# Caenorhabditis elegans bmk-1 (Kinesin-like protein)

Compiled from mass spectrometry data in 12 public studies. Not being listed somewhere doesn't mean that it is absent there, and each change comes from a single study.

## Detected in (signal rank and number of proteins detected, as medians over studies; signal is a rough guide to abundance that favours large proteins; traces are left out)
- embryo — no. 1000 of 1900 (1 study)
- young adult — no. 1900 of 5400 (1 study)
- whole organism — no. 2500 of 4800 (4 studies, 1200 to 3500)
- whole animal — no. 2800 of 5200 (2 studies, 2800 to 2900)

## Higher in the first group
- day 6 vs day 0, wild type [insoluble protein aggregates from Caenorhabditis elegans]: 2.1× (n=3)
- ufd-3 mutant vs wild type [whole Caenorhabditis elegans worms]: 1.6× (n=3)
- day 5 vs day 1 of adulthood, wild type [whole adult C. elegans worms]: 3× (n=4)
- day 15 vs day 1 of adulthood, wild type [whole adult C. elegans worms]: 3× (n=4)

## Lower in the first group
- tif-1A RNAi vs control RNAi at adult day 12 [whole adult Caenorhabditis elegans worms fed E. coli HT115]: 2× (n=5)

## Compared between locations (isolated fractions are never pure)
- gonad vs intestine, tissue pooled from five worms [Caenorhabditis elegans]: quantified only in gonad, 5 worms (n=4)